# Oryza sativa LOC_Os10g35030 (IAP100, putative, expressed)

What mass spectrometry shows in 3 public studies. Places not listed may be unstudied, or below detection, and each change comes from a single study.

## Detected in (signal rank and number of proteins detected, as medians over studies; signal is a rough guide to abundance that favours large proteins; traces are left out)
* leaf (Oryza sativa with Magnaporthe oryzae) [rank 420 of 2300 (1 study)]

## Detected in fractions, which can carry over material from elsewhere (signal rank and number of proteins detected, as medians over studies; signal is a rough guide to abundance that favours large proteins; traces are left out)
* leaf, plasma membrane [rank 120 of 2000 (1 study)]
* chloroplasts, membranes [rank 58 of 440 (1 study)]